# CTHT_0003730 – Proteasome subunit beta in Chaetomium thermophilum [G0RZP8]

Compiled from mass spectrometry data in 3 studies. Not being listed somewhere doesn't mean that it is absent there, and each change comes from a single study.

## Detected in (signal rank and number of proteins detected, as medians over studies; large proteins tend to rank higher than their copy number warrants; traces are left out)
cultured cells [#1100 of 5000 (1 study)]
mycelium [#1300 of 3700 (1 study)]

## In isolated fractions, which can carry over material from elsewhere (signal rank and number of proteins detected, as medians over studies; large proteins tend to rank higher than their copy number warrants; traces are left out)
cultured cells, high-molecular-weight SEC fractions [#160 of 3000 (1 study)]